# rpc6 Probable DNA-directed RNA polymerase III subunit rpc6 in Schizosaccharomyces pombe [O94553]

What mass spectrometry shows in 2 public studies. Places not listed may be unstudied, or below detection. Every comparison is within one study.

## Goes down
* phosphate-free medium for 4 h vs before starvation — Schizosaccharomyces pombe whole-cell lysates — 1.4x
* phosphate-free medium for 8 h vs before starvation — Schizosaccharomyces pombe whole-cell lysates — 1.4x
* phosphate-free medium for 12 h vs before starvation — Schizosaccharomyces pombe whole-cell lysates — 1.4x
* phosphate-free medium for 24 h vs before starvation — Schizosaccharomyces pombe whole-cell lysates — 1.4x

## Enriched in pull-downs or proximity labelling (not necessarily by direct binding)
* GFP-CENP-A (Cnp1) pull-down vs untagged control — anti-GFP pull-downs of MNase-solubilized chromatin from fission yeast cells — 310x (n=4)